Laminin subunit alpha 4 (LAMA4), Gallus gallus

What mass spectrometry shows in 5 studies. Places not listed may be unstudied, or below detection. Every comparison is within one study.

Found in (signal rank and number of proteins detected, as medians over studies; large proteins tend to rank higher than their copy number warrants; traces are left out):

  breast muscle: no. 360 of 1300 (1 study)
  bursa of Fabricius (Gallus gallus with Reticuloendotheliosis virus): no. 750 of 5600 (1 study)
  liver: no. 2200 of 5300 (1 study)

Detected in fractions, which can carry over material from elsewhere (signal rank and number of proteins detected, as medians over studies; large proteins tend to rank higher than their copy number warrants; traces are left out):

  pectoralis major muscle, sarcoplasmic reticulum: no. 450 of 1700 (1 study)

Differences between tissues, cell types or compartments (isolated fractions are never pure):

  migrasomes (collagen) vs cell body, in Gallus gallus embryo cells: 3.3× higher (n=3)
  migrasomes (trypsin) vs cell body, in Gallus gallus embryo cells: 2.8× higher (n=2)